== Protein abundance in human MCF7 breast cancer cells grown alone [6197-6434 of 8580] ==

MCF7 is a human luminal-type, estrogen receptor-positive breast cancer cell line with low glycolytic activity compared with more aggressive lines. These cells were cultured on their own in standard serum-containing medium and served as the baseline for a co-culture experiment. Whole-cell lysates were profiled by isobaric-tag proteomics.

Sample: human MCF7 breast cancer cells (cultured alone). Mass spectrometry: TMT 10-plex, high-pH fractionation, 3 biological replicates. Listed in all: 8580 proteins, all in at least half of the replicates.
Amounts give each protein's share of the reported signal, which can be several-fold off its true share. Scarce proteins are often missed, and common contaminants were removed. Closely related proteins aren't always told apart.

{"Gene": "UBE3B", "Name": "Ubiquitin-protein ligase E3B", "Abundance (ppm)": 16}
{"Gene": "SHKBP1", "Name": "SH3KBP1-binding protein 1", "Abundance (ppm)": 16}
{"Gene": "TMEM222", "Name": "Transmembrane protein 222", "Abundance (ppm)": 16}
{"Gene": "CMC1", "Name": "COX assembly mitochondrial protein homolog", "Abundance (ppm)": 16}
{"Gene": "NEK9", "Name": "Serine/threonine-protein kinase Nek9", "Abundance (ppm)": 16}
{"Gene": "RPUSD4", "Name": "Pseudouridylate synthase RPUSD4, mitochondrial", "Abundance (ppm)": 16}
{"Gene": "RTKN", "Name": "Rhotekin", "Abundance (ppm)": 16}
{"Gene": "WHAMM", "Name": "WASP homolog-associated protein with actin, membranes and microtubules", "Abundance (ppm)": 16}
{"Gene": "ZNF330", "Name": "Zinc finger protein 330", "Abundance (ppm)": 16}
{"Gene": "ATG101", "Name": "Autophagy-related protein 101", "Abundance (ppm)": 16}
{"Gene": "KHNYN", "Name": "Protein KHNYN", "Abundance (ppm)": 16}
{"Gene": "UXT", "Name": "Protein UXT", "Abundance (ppm)": 16}
{"Gene": "AR", "Name": "Androgen receptor", "Abundance (ppm)": 16}
{"Gene": "SIX4", "Name": "Homeobox protein SIX4", "Abundance (ppm)": 16}
{"Gene": "CAMK1D", "Name": "Calcium/calmodulin-dependent protein kinase type 1D", "Abundance (ppm)": 16}
{"Gene": "SAC3D1", "Name": "SAC3 domain-containing protein 1", "Abundance (ppm)": 16}
{"Gene": "AGPAT1", "Name": "1-acyl-sn-glycerol-3-phosphate acyltransferase alpha", "Abundance (ppm)": 16}
{"Gene": "RASAL1", "Name": "RasGAP-activating-like protein 1", "Abundance (ppm)": 16}
{"Gene": "CDYL2", "Name": "Chromodomain Y-like protein 2", "Abundance (ppm)": 16}
{"Gene": "FER", "Name": "Tyrosine-protein kinase Fer", "Abundance (ppm)": 16}
{"Gene": "ZNF114", "Name": "Zinc finger protein 114", "Abundance (ppm)": 16}
{"Gene": "NET1", "Name": "Neuroepithelial cell-transforming gene 1 protein", "Abundance (ppm)": 16}
{"Gene": "PLCB4", "Name": "1-phosphatidylinositol 4,5-bisphosphate phosphodiesterase beta-4", "Abundance (ppm)": 16}
{"Gene": "ARHGEF10L", "Name": "Rho guanine nucleotide exchange factor 10-like protein", "Abundance (ppm)": 16}
{"Gene": "MCF2L", "Name": "Guanine nucleotide exchange factor DBS", "Abundance (ppm)": 16}
{"Gene": "EPN2", "Name": "Epsin-2", "Abundance (ppm)": 16}
{"Gene": "ALMS1", "Name": "Centrosome-associated protein ALMS1", "Abundance (ppm)": 16}
{"Gene": "TSTD1", "Name": "Thiosulfate:glutathione sulfurtransferase", "Abundance (ppm)": 16}
{"Gene": "EXO1", "Name": "Exonuclease 1", "Abundance (ppm)": 16}
{"Gene": "SLC7A6OS", "Name": "Probable RNA polymerase II nuclear localization protein SLC7A6OS", "Abundance (ppm)": 16}
{"Gene": "ARID3A", "Name": "AT-rich interactive domain-containing protein 3A", "Abundance (ppm)": 16}
{"Gene": "CCDC88A", "Name": "Girdin", "Abundance (ppm)": 16}
{"Gene": "MSL3", "Name": "MSL complex subunit 3", "Abundance (ppm)": 16}
{"Gene": "CYB5R4", "Name": "Cytochrome b5 reductase 4", "Abundance (ppm)": 16}
{"Gene": "CCN2", "Name": "CCN family member 2", "Abundance (ppm)": 16}
{"Gene": "ELOVL5", "Name": "Very long chain fatty acid elongase 5", "Abundance (ppm)": 16}
{"Gene": "SOX13", "Name": "Transcription factor SOX-13", "Abundance (ppm)": 16}
{"Gene": "NPDC1", "Name": "Neural proliferation differentiation and control protein 1", "Abundance (ppm)": 16}
{"Gene": "UPRT", "Name": "Uracil phosphoribosyltransferase homolog", "Abundance (ppm)": 16}
{"Gene": "AMACR", "Name": "Alpha-methylacyl-CoA racemase", "Abundance (ppm)": 16}
{"Gene": "LRR1", "Name": "Leucine-rich repeat protein 1", "Abundance (ppm)": 16}
{"Gene": "AP3M2", "Name": "AP-3 complex subunit mu-2", "Abundance (ppm)": 16}
{"Gene": "JPH1", "Name": "Junctophilin-1", "Abundance (ppm)": 16}
{"Gene": "RIC8B", "Name": "Synembryn-B", "Abundance (ppm)": 16}
{"Gene": "MRM1", "Name": "rRNA methyltransferase 1, mitochondrial", "Abundance (ppm)": 16}
{"Gene": "NFIB", "Name": "Nuclear factor 1", "Abundance (ppm)": 16}
{"Gene": "FAM8A1", "Name": "Protein FAM8A1", "Abundance (ppm)": 16}
{"Gene": "DGLUCY", "Name": "D-glutamate cyclase, mitochondrial", "Abundance (ppm)": 16}
{"Gene": "FHL1", "Name": "Four and a half LIM domains protein 1", "Abundance (ppm)": 16}
{"Gene": "GNPDA2", "Name": "Glucosamine-6-phosphate deaminase 2", "Abundance (ppm)": 16}
{"Gene": "MT-ND1", "Name": "NADH-ubiquinone oxidoreductase chain 1", "Abundance (ppm)": 16}
{"Gene": "TPP1", "Name": "Tripeptidyl-peptidase 1", "Abundance (ppm)": 16}
{"Gene": "TNFRSF12A", "Name": "Tumor necrosis factor receptor superfamily member 12A", "Abundance (ppm)": 16}
{"Gene": "COMMD1", "Name": "COMM domain-containing protein 1", "Abundance (ppm)": 16}
{"Gene": "WWP1", "Name": "NEDD4-like E3 ubiquitin-protein ligase WWP1", "Abundance (ppm)": 16}
{"Gene": "CSNK1G1", "Name": "Casein kinase I isoform gamma-1", "Abundance (ppm)": 16}
{"Gene": "ZFPM1", "Name": "Zinc finger protein ZFPM1", "Abundance (ppm)": 16}
{"Gene": "FKBP7", "Name": "Peptidyl-prolyl cis-trans isomerase FKBP7", "Abundance (ppm)": 16}
{"Gene": "TRAPPC1", "Name": "Trafficking protein particle complex subunit 1", "Abundance (ppm)": 16}
{"Gene": "SH3BP2", "Name": "SH3 domain-binding protein 2", "Abundance (ppm)": 16}
{"Gene": "MAP4K3", "Name": "Mitogen-activated protein kinase kinase kinase kinase 3", "Abundance (ppm)": 16}
{"Gene": "TMEM237", "Name": "Transmembrane protein 237", "Abundance (ppm)": 16}
{"Gene": "TEX30", "Name": "Testis-expressed protein 30", "Abundance (ppm)": 16}
{"Gene": "SESTD1", "Name": "SEC14 domain and spectrin repeat-containing protein 1", "Abundance (ppm)": 16}
{"Gene": "HAUS2", "Name": "HAUS augmin-like complex subunit 2", "Abundance (ppm)": 16}
{"Gene": "BRAF", "Name": "Serine/threonine-protein kinase B-raf", "Abundance (ppm)": 16}
{"Gene": "NR1H2", "Name": "Oxysterols receptor LXR-beta", "Abundance (ppm)": 16}
{"Gene": "GNA12", "Name": "Guanine nucleotide-binding protein subunit alpha-12", "Abundance (ppm)": 16}
{"Gene": "MTHFR", "Name": "Methylenetetrahydrofolate reductase (NADPH)", "Abundance (ppm)": 16}
{"Gene": "NUS1", "Name": "Dehydrodolichyl diphosphate synthase complex subunit NUS1", "Abundance (ppm)": 16}
{"Gene": "HSD17B7", "Name": "3-keto-steroid reductase/17-beta-hydroxysteroid dehydrogenase 7", "Abundance (ppm)": 16}
{"Gene": "GCNT1", "Name": "Beta-1,3-galactosyl-O-glycosyl-glycoprotein beta-1,6-N-acetylglucosaminyltransferase", "Abundance (ppm)": 16}
{"Gene": "CARD19", "Name": "Caspase recruitment domain-containing protein 19", "Abundance (ppm)": 16}
{"Gene": "EXTL3", "Name": "Exostosin-like 3", "Abundance (ppm)": 16}
{"Gene": "FPGT", "Name": "Fucose-1-phosphate guanylyltransferase", "Abundance (ppm)": 16}
{"Gene": "TSKU", "Name": "Tsukushi", "Abundance (ppm)": 16}
{"Gene": "TUBGCP6", "Name": "Gamma-tubulin complex component 6", "Abundance (ppm)": 16}
{"Gene": "AP1AR", "Name": "AP-1 complex-associated regulatory protein", "Abundance (ppm)": 16}
{"Gene": "CCNL2", "Name": "Cyclin-L2", "Abundance (ppm)": 16}
{"Gene": "AMD1", "Name": "S-adenosylmethionine decarboxylase proenzyme", "Abundance (ppm)": 16}
{"Gene": "IFT57", "Name": "Intraflagellar transport protein 57 homolog", "Abundance (ppm)": 16}
{"Gene": "MPND", "Name": "MPN domain-containing protein", "Abundance (ppm)": 16}
{"Gene": "ZCCHC4", "Name": "rRNA N(6)-adenosine-methyltransferase ZCCHC4", "Abundance (ppm)": 15}
{"Gene": "FIRRM", "Name": "FIGNL1-interacting regulator of recombination and mitosis", "Abundance (ppm)": 15}
{"Gene": "NARS", "Name": "Asparagine--tRNA ligase, cytoplasmic", "Abundance (ppm)": 15}
{"Gene": "MAP2K6", "Name": "Dual specificity mitogen-activated protein kinase kinase 6", "Abundance (ppm)": 15}
{"Gene": "STC2", "Name": "Stanniocalcin-2", "Abundance (ppm)": 15}
{"Gene": "ISG20", "Name": "Interferon-stimulated gene 20 kDa protein", "Abundance (ppm)": 15}
{"Gene": "DOCK4", "Name": "Dedicator of cytokinesis protein 4", "Abundance (ppm)": 15}
{"Gene": "PTPRE", "Name": "Receptor-type tyrosine-protein phosphatase epsilon", "Abundance (ppm)": 15}
{"Gene": "TGS1", "Name": "Trimethylguanosine synthase", "Abundance (ppm)": 15}
{"Gene": "TAF11", "Name": "Transcription initiation factor TFIID subunit 11", "Abundance (ppm)": 15}
{"Gene": "METTL7A", "Name": "Methyltransferase-like protein 7A", "Abundance (ppm)": 15}
{"Gene": "GALT", "Name": "Galactose-1-phosphate uridylyltransferase", "Abundance (ppm)": 15}
{"Gene": "AKT1S1", "Name": "Proline-rich AKT1 substrate 1", "Abundance (ppm)": 15}
{"Gene": "POMT2", "Name": "Protein O-mannosyl-transferase 2", "Abundance (ppm)": 15}
{"Gene": "SETD1B", "Name": "Histone-lysine N-methyltransferase SETD1B", "Abundance (ppm)": 15}
{"Gene": "SPIRE1", "Name": "Protein spire homolog 1", "Abundance (ppm)": 15}
{"Gene": "TTC9", "Name": "Tetratricopeptide repeat protein 9A", "Abundance (ppm)": 15}
{"Gene": "ITPKC", "Name": "Inositol-trisphosphate 3-kinase C", "Abundance (ppm)": 15}
{"Gene": "TSC22D2", "Name": "TSC22 domain family protein 2", "Abundance (ppm)": 15}
{"Gene": "PRNP", "Name": "Major prion protein", "Abundance (ppm)": 15}
{"Gene": "TNFRSF10A", "Name": "Tumor necrosis factor receptor superfamily member 10A", "Abundance (ppm)": 15}
{"Gene": "NCOA2", "Name": "Nuclear receptor coactivator 2", "Abundance (ppm)": 15}
{"Gene": "GGT1", "Name": "Glutathione hydrolase 1 proenzyme", "Abundance (ppm)": 15}
{"Gene": "NFYB", "Name": "Nuclear transcription factor Y subunit beta", "Abundance (ppm)": 15}
{"Gene": "STARD3NL", "Name": "STARD3 N-terminal-like protein", "Abundance (ppm)": 15}
{"Gene": "MYADM", "Name": "Myeloid-associated differentiation marker", "Abundance (ppm)": 15}
{"Gene": "TLK1", "Name": "Serine/threonine-protein kinase tousled-like 1", "Abundance (ppm)": 15}
{"Gene": "HRAS", "Name": "GTPase HRas", "Abundance (ppm)": 15}
{"Gene": "CENPT", "Name": "Centromere protein T", "Abundance (ppm)": 15}
{"Gene": "BOD1", "Name": "Biorientation of chromosomes in cell division protein 1", "Abundance (ppm)": 15}
{"Gene": "TMEM79", "Name": "Transmembrane protein 79", "Abundance (ppm)": 15}
{"Gene": "PLPP2", "Name": "Phospholipid phosphatase 2", "Abundance (ppm)": 15}
{"Gene": "HDAC3", "Name": "Histone deacetylase 3", "Abundance (ppm)": 15}
{"Gene": "STK16", "Name": "Serine/threonine-protein kinase 16", "Abundance (ppm)": 15}
{"Gene": "MALT1", "Name": "Mucosa-associated lymphoid tissue lymphoma translocation protein 1", "Abundance (ppm)": 15}
{"Gene": "EFCAB14", "Name": "EF-hand calcium-binding domain-containing protein 14", "Abundance (ppm)": 15}
{"Gene": "SKA3", "Name": "Spindle and kinetochore-associated protein 3", "Abundance (ppm)": 15}
{"Gene": "SMYD4", "Name": "Protein-lysine N-methyltransferase SMYD4", "Abundance (ppm)": 15}
{"Gene": "MTFMT", "Name": "Methionyl-tRNA formyltransferase, mitochondrial", "Abundance (ppm)": 15}
{"Gene": "RBL2", "Name": "Retinoblastoma-like protein 2", "Abundance (ppm)": 15}
{"Gene": "LIAT1", "Name": "Protein LIAT1", "Abundance (ppm)": 15}
{"Gene": "CROCC", "Name": "Rootletin", "Abundance (ppm)": 15}
{"Gene": "ACSL5", "Name": "Long-chain-fatty-acid--CoA ligase 5", "Abundance (ppm)": 15}
{"Gene": "ZNG1B", "Name": "Zinc-regulated GTPase metalloprotein activator 1B", "Abundance (ppm)": 15}
{"Gene": "MAD2L2", "Name": "Mitotic spindle assembly checkpoint protein MAD2B", "Abundance (ppm)": 15}
{"Gene": "TP53BP2", "Name": "Apoptosis-stimulating of p53 protein 2", "Abundance (ppm)": 15}
{"Gene": "DCUN1D4", "Name": "DCN1-like protein 4", "Abundance (ppm)": 15}
{"Gene": "TCEA2", "Name": "Transcription elongation factor A protein 2", "Abundance (ppm)": 15}
{"Gene": "C8orf82", "Name": "UPF0598 protein C8orf82", "Abundance (ppm)": 15}
{"Gene": "DCAF15", "Name": "DDB1- and CUL4-associated factor 15", "Abundance (ppm)": 15}
{"Gene": "RPL36AL", "Name": "Ribosomal protein eL42-like", "Abundance (ppm)": 15}
{"Gene": "RC3H2", "Name": "Roquin-2", "Abundance (ppm)": 15}
{"Gene": "POGLUT2", "Name": "Protein O-glucosyltransferase 2", "Abundance (ppm)": 15}
{"Gene": "EEF1AKMT2", "Name": "EEF1A lysine methyltransferase 2", "Abundance (ppm)": 15}
{"Gene": "KRAS", "Name": "GTPase KRas", "Abundance (ppm)": 15}
{"Gene": "CDS1", "Name": "Phosphatidate cytidylyltransferase 1", "Abundance (ppm)": 15}
{"Gene": "GORASP1", "Name": "Golgi reassembly-stacking protein 1", "Abundance (ppm)": 15}
{"Gene": "SUSD2", "Name": "Sushi domain-containing protein 2", "Abundance (ppm)": 15}
{"Gene": "SIGMAR1", "Name": "Sigma non-opioid intracellular receptor 1", "Abundance (ppm)": 15}
{"Gene": "SUSD5", "Name": "Sushi domain-containing protein 5", "Abundance (ppm)": 15}
{"Gene": "MRPS18C", "Name": "Small ribosomal subunit protein bS18m", "Abundance (ppm)": 15}
{"Gene": "MRPL14", "Name": "Large ribosomal subunit protein uL14m", "Abundance (ppm)": 15}
{"Gene": "DPY30", "Name": "Protein dpy-30 homolog", "Abundance (ppm)": 15}
{"Gene": "GPCPD1", "Name": "Glycerophosphocholine phosphodiesterase GPCPD1", "Abundance (ppm)": 15}
{"Gene": "F3", "Name": "Tissue factor", "Abundance (ppm)": 15}
{"Gene": "ZCCHC2", "Name": "Zinc finger CCHC domain-containing protein 2", "Abundance (ppm)": 15}
{"Gene": "SPATA33", "Name": "Spermatogenesis-associated protein 33", "Abundance (ppm)": 15}
{"Gene": "TNFAIP2", "Name": "Tumor necrosis factor alpha-induced protein 2", "Abundance (ppm)": 15}
{"Gene": "ESRRA", "Name": "Steroid hormone receptor ERR1", "Abundance (ppm)": 15}
{"Gene": "CLDND1", "Name": "Claudin domain-containing protein 1", "Abundance (ppm)": 15}
{"Gene": "RNF185", "Name": "E3 ubiquitin-protein ligase RNF185", "Abundance (ppm)": 15}
{"Gene": "RBBP8NL", "Name": "RBBP8 N-terminal-like protein", "Abundance (ppm)": 15}
{"Gene": "WDR54", "Name": "WD repeat-containing protein 54", "Abundance (ppm)": 15}
{"Gene": "NR2C2AP", "Name": "Nuclear receptor 2C2-associated protein", "Abundance (ppm)": 15}
{"Gene": "PLXNB1", "Name": "Plexin-B1", "Abundance (ppm)": 15}
{"Gene": "EIF2AK1", "Name": "Eukaryotic translation initiation factor 2-alpha kinase 1", "Abundance (ppm)": 15}
{"Gene": "MIS12", "Name": "Protein MIS12 homolog", "Abundance (ppm)": 15}
{"Gene": "EI24", "Name": "Etoposide-induced protein 2.4 homolog", "Abundance (ppm)": 15}
{"Gene": "SUV39H2", "Name": "Histone-lysine N-methyltransferase SUV39H2", "Abundance (ppm)": 15}
{"Gene": "NAPB", "Name": "Beta-soluble NSF attachment protein", "Abundance (ppm)": 15}
{"Gene": "RAB4B", "Name": "Ras-related protein Rab-4B", "Abundance (ppm)": 15}
{"Gene": "SLBP", "Name": "Histone RNA hairpin-binding protein", "Abundance (ppm)": 15}
{"Gene": "FNIP1", "Name": "Folliculin-interacting protein 1", "Abundance (ppm)": 15}
{"Gene": "DYNC2I1", "Name": "Cytoplasmic dynein 2 intermediate chain 1", "Abundance (ppm)": 15}
{"Gene": "SLC20A1", "Name": "Sodium-dependent phosphate transporter 1", "Abundance (ppm)": 15}
{"Gene": "ZDHHC3", "Name": "Palmitoyltransferase ZDHHC3", "Abundance (ppm)": 15}
{"Gene": "SLC11A2", "Name": "Natural resistance-associated macrophage protein 2", "Abundance (ppm)": 15}
{"Gene": "BIN1", "Name": "Myc box-dependent-interacting protein 1", "Abundance (ppm)": 15}
{"Gene": "DPP4", "Name": "Dipeptidyl peptidase 4", "Abundance (ppm)": 15}
{"Gene": "RBFOX2", "Name": "RNA binding protein fox-1 homolog 2", "Abundance (ppm)": 15}
{"Gene": "DGCR6L", "Name": "Protein DGCR6L", "Abundance (ppm)": 15}
{"Gene": "BICDL2", "Name": "BICD family-like cargo adapter 2", "Abundance (ppm)": 15}
{"Gene": "DNMT3B", "Name": "DNA (cytosine-5)-methyltransferase 3B", "Abundance (ppm)": 15}
{"Gene": "ZER1", "Name": "Protein zer-1 homolog", "Abundance (ppm)": 15}
{"Gene": "MMAA", "Name": "MMAA protein", "Abundance (ppm)": 15}
{"Gene": "SMIM20", "Name": "Small integral membrane protein 20", "Abundance (ppm)": 15}
{"Gene": "ABRACL", "Name": "Costars family protein ABRACL", "Abundance (ppm)": 15}
{"Gene": "SECISBP2L", "Name": "Selenocysteine insertion sequence-binding protein 2-like", "Abundance (ppm)": 15}
{"Gene": "VTI1A", "Name": "Vesicle transport through interaction with t-SNAREs homolog 1A", "Abundance (ppm)": 15}
{"Gene": "CPTP", "Name": "Ceramide-1-phosphate transfer protein", "Abundance (ppm)": 15}
{"Gene": "GATAD1", "Name": "GATA zinc finger domain-containing protein 1", "Abundance (ppm)": 15}
{"Gene": "ZNF627", "Name": "Zinc finger protein 627", "Abundance (ppm)": 15}
{"Gene": "OTULINL", "Name": "Inactive ubiquitin thioesterase OTULINL", "Abundance (ppm)": 15}
{"Gene": "CNKSR1", "Name": "Connector enhancer of kinase suppressor of ras 1", "Abundance (ppm)": 15}
{"Gene": "FMNL1", "Name": "Formin-like protein 1", "Abundance (ppm)": 15}
{"Gene": "RELL1", "Name": "RELT-like protein 1", "Abundance (ppm)": 15}
{"Gene": "TSPAN4", "Name": "Tetraspanin", "Abundance (ppm)": 15}
{"Gene": "ABRAXAS1", "Name": "BRCA1-A complex subunit Abraxas 1", "Abundance (ppm)": 15}
{"Gene": "LAMTOR2", "Name": "Ragulator complex protein LAMTOR2", "Abundance (ppm)": 15}
{"Gene": "DCAF16", "Name": "DDB1- and CUL4-associated factor 16", "Abundance (ppm)": 15}
{"Gene": "CHD9", "Name": "Chromodomain-helicase-DNA-binding protein 9", "Abundance (ppm)": 15}
{"Gene": "COQ6", "Name": "Ubiquinone biosynthesis monooxygenase COQ6, mitochondrial", "Abundance (ppm)": 15}
{"Gene": "GCOM1", "Name": "GRINL1A combined protein 15", "Abundance (ppm)": 15}
{"Gene": "NAT14", "Name": "Probable N-acetyltransferase 14", "Abundance (ppm)": 15}
{"Gene": "ZNHIT3", "Name": "Zinc finger HIT domain-containing protein 3", "Abundance (ppm)": 15}
{"Gene": "ING2", "Name": "Inhibitor of growth protein 2", "Abundance (ppm)": 14}
{"Gene": "UFM1", "Name": "Ubiquitin-fold modifier 1", "Abundance (ppm)": 14}
{"Gene": "TMEM30B", "Name": "Cell cycle control protein 50B", "Abundance (ppm)": 14}
{"Gene": "ENPP5", "Name": "Ectonucleotide pyrophosphatase/phosphodiesterase family member 5", "Abundance (ppm)": 14}
{"Gene": "SLC25A30", "Name": "Kidney mitochondrial carrier protein 1", "Abundance (ppm)": 14}
{"Gene": "GMNN", "Name": "Geminin", "Abundance (ppm)": 14}
{"Gene": "MAF1", "Name": "Repressor of RNA polymerase III transcription MAF1 homolog", "Abundance (ppm)": 14}
{"Gene": "TMEM167B", "Name": "Protein kish-B", "Abundance (ppm)": 14}
{"Gene": "KIF5C", "Name": "Kinesin heavy chain isoform 5C", "Abundance (ppm)": 14}
{"Gene": "ZFTRAF1", "Name": "Zinc finger TRAF-type-containing protein 1", "Abundance (ppm)": 14}
{"Gene": "TAPT1", "Name": "Transmembrane anterior posterior transformation protein 1 homolog", "Abundance (ppm)": 14}
{"Gene": "TRIQK", "Name": "Triple QxxK/R motif-containing protein", "Abundance (ppm)": 14}
{"Gene": "ATXN7", "Name": "Ataxin-7", "Abundance (ppm)": 14}
{"Gene": "RMI1", "Name": "RecQ-mediated genome instability protein 1", "Abundance (ppm)": 14}
{"Gene": "SUPT20H", "Name": "Transcription factor SPT20 homolog", "Abundance (ppm)": 14}
{"Gene": "IFNGR1", "Name": "Interferon gamma receptor 1", "Abundance (ppm)": 14}
{"Gene": "MTF2", "Name": "Metal-response element-binding transcription factor 2", "Abundance (ppm)": 14}
{"Gene": "CHMP1B", "Name": "Charged multivesicular body protein 1b", "Abundance (ppm)": 14}
{"Gene": "TMCC3", "Name": "Transmembrane and coiled-coil domain protein 3", "Abundance (ppm)": 14}
{"Gene": "FANCB", "Name": "Fanconi anemia group B protein", "Abundance (ppm)": 14}
{"Gene": "MED26", "Name": "Mediator of RNA polymerase II transcription subunit 26", "Abundance (ppm)": 14}
{"Gene": "BIN3", "Name": "Bridging integrator 3", "Abundance (ppm)": 14}
{"Gene": "C1orf226", "Name": "Uncharacterized protein C1orf226", "Abundance (ppm)": 14}
{"Gene": "RWDD2B", "Name": "RWD domain-containing protein 2B", "Abundance (ppm)": 14}
{"Gene": "ZSCAN21", "Name": "Zinc finger and SCAN domain-containing protein 21", "Abundance (ppm)": 14}
{"Gene": "DIPK1A", "Name": "Divergent protein kinase domain 1A", "Abundance (ppm)": 14}
{"Gene": "CDK19", "Name": "Cyclin-dependent kinase 19", "Abundance (ppm)": 14}
{"Gene": "DGAT1", "Name": "Diacylglycerol O-acyltransferase 1", "Abundance (ppm)": 14}
{"Gene": "IFI35", "Name": "Interferon-induced 35 kDa protein", "Abundance (ppm)": 14}
{"Gene": "AP3B2", "Name": "AP-3 complex subunit beta-2", "Abundance (ppm)": 14}
{"Gene": "HELB", "Name": "DNA helicase B", "Abundance (ppm)": 14}
{"Gene": "FBXO9", "Name": "F-box only protein 9", "Abundance (ppm)": 14}
{"Gene": "CHCHD5", "Name": "Coiled-coil-helix-coiled-coil-helix domain-containing protein 5", "Abundance (ppm)": 14}
{"Gene": "ACSS1", "Name": "Acetyl-coenzyme A synthetase 2-like, mitochondrial", "Abundance (ppm)": 14}
{"Gene": "RFX7", "Name": "DNA-binding protein RFX7", "Abundance (ppm)": 14}
{"Gene": "TTC21B", "Name": "Tetratricopeptide repeat protein 21B", "Abundance (ppm)": 14}
{"Gene": "LRCH3", "Name": "DISP complex protein LRCH3", "Abundance (ppm)": 14}
{"Gene": "ZNF444", "Name": "Zinc finger protein 444", "Abundance (ppm)": 14}
{"Gene": "SORL1", "Name": "Sortilin-related receptor", "Abundance (ppm)": 14}
{"Gene": "OASL", "Name": "2'-5'-oligoadenylate synthase-like protein", "Abundance (ppm)": 14}
{"Gene": "SLC9A8", "Name": "Sodium/hydrogen exchanger 8", "Abundance (ppm)": 14}